# C34C12.6, CRAL-TRIO domain-containing protein C34C12.6, Caenorhabditis elegans [Q09270]

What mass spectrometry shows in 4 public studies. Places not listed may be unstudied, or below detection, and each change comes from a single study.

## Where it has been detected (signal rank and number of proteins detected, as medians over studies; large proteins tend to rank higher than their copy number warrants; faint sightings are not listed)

• L4 larva; no. 2100 of 6000 (1 study)
• young adult; no. 2400 of 5200 (2 studies, 2000 to 2800)

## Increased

• ufd-3 mutant vs wild type, in whole Caenorhabditis elegans worms: 2.4-fold (n=3)